**Rv0567 (Probable methyltransferase/methylase), Mycobacterium tuberculosis [O53764]**

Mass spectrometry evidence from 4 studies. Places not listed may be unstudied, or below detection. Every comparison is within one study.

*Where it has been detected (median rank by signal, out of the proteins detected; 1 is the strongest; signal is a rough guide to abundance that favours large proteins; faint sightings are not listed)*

cultured cells — #1300 of 2100 (3 studies, 760 to 1700)

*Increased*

zinc-limited vs zinc-replete medium — Mycobacterium tuberculosis H37Rv cultures in Sauton's medium — quantified only in Zn limited (n=3)

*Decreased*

DETA/NO (6 h) vs untreated — Mycobacterium tuberculosis H37Rv cultured in Middlebrook 7H9 broth — 2.7× (n=3)
DETA/NO (20 h) vs untreated — Mycobacterium tuberculosis H37Rv cultured in Middlebrook 7H9 broth — 2.8× (n=3)